Title: Toxoplasma gondii TGGT1_310010 – rhoptry neck protein RON1

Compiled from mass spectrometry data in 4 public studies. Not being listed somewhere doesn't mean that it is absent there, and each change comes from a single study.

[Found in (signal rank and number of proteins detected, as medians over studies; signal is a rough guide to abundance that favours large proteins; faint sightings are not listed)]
tachyzoites; no. 470 of 4400 (3 studies, 200 to 660)
cultured cells; no. 500 of 2600 (1 study)

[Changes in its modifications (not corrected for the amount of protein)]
S116 phosphorylation (TGGT1_310010): extracellular RH ΔKu80 Toxoplasma gondii tachyzoites harvested from human foreskin fibroblast cultures; RON13 knock-down complemented with wild-type RON13 vs complemented with catalytically dead RON13: 120× higher (n=4)
S722 phosphorylation (TGGT1_310010): extracellular RH ΔKu80 Toxoplasma gondii tachyzoites harvested from human foreskin fibroblast cultures; wild-type RON13 complementation vs RON13 knock-down: 100× higher (n=4)